I79_005451, Annexin in Cricetulus griseus

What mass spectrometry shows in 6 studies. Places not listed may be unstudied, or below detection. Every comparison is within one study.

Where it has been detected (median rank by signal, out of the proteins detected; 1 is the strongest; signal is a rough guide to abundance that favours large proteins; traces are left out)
CHO-K1 cells: no. 150 of 3700 (4 studies, 100 to 590)
CHO-K1GS cells: no. 290 of 4700 (1 study)

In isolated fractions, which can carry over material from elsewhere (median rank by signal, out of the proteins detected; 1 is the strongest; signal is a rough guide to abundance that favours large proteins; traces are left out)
CHO cells, subcellular fractions pooled: no. 450 of 4600 (1 study)
CHO cells, culture medium: no. 390 of 1400 (1 study)

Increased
day 7 vs day 3 of fed-batch cultivation — CHO-K1 cells from 2 L bioreactor fed-batch cultivations — 1.5× (n=3)
stationary phase (168 h) vs exponential growth phase (96 h) — non-antibody-producing CHO-K1GS cells grown in shake-flask culture — 2.1× (n=4)